Homo sapiens Retinoic acid-induced protein 2 (RAI2) [Q9Y5P3]

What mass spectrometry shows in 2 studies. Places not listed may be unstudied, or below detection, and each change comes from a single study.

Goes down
- doxycycline-induced AFG3L2 E408Q vs uninduced (DMSO) — human HEK cells with inducible His-tagged AFG3L2 — 2.3-fold (n=5)

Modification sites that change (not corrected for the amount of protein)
- S473 phosphorylation (Q9Y5P3): 10% serum (10 min) vs untreated — human BT-474 cells — 2-fold lower (n=4)
- S510 phosphorylation (Q9Y5P3): 10% serum (10 min) vs untreated — human BT-474 cells — 3.3-fold lower (n=4)